== Ser-Asp-Leu ==

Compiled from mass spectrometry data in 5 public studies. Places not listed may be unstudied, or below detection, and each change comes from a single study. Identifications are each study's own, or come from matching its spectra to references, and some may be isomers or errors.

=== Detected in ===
infected red blood cells (Plasmodium falciparum with Homo sapiens)  4 studies
infected red blood cells (Plasmodium falciparum)  1 study

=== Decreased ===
MACS-purified trophozoite-stage Plasmodium falciparum 3D7-infected human red blood cells; MLN0128 (10x IC50, 2.5 h) vs untreated: 7.1-fold (n=3)
purified 3D7 Plasmodium falciparum-infected human red blood cells; TCMDC-124553 (10x IC50, 2.5 h) vs no drug: 1.8-fold (n=3)
magnetically purified Plasmodium falciparum 3D7-infected red blood cells; AZD0156 (10x IC50, 2.5 h) vs no drug: 2.8-fold (n=3)
MACS-purified trophozoite-stage Plasmodium falciparum Dd2 infected red blood cells; ZY19489 (10x IC50, 2.5 h) vs no drug: 9.9-fold (n=3)